Title: At5g44320 Eukaryotic translation initiation factor 3 subunit D, Arabidopsis thaliana

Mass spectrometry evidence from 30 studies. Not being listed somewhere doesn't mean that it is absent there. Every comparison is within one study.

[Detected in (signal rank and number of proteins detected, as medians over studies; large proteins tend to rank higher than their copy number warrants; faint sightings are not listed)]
mature pollen — rank 810 of 3700 (1 study)
cell suspension culture — rank 1000 of 4800 (1 study)
cultured cells — rank 940 of 3500 (3 studies, 910 to 3100)
root — rank 1700 of 6600 (5 studies, 1200 to 3900)
seed — rank 2000 of 7800 (1 study)
seedling — rank 1600 of 4200 (14 studies, middle half 980 to 1900)
leaf epidermis — rank 1600 of 3700 (1 study)
leaf epidermis (Arabidopsis thaliana with Fusarium graminearum) — rank 1800 of 3600 (1 study)
shoot — rank 2100 of 4800 (2 studies, 1900 to 2400)
seedling (Arabidopsis thaliana with Actinacidiphila cocklensis) — rank 1600 of 2400 (1 study)
seedling (Arabidopsis thaliana with Actinacidiphila bryophytorum) — rank 1600 of 2400 (1 study)
whole plant — rank 2400 of 4800 (4 studies, 2100 to 3200)

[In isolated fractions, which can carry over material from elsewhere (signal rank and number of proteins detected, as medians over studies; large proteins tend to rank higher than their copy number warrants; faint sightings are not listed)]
cell suspension culture, soluble fraction — rank 1600 of 6000 (1 study)

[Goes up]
phosphate vs phosphate-starved — Arabidopsis thaliana suspension cell cultures — 1.9x (n=4)

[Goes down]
bpg2-2 mutant vs wild type — 3-day-old Arabidopsis thaliana seedlings — 1.8x (n=3)
bpg2 mutant with heterozygous uS10c deletion vs wild type — 3-day-old Arabidopsis thaliana seedlings — 1.6x (n=3)
carbon starvation vs control with carbon — Arabidopsis thaliana Col-0 plants — 2.3x (n=4)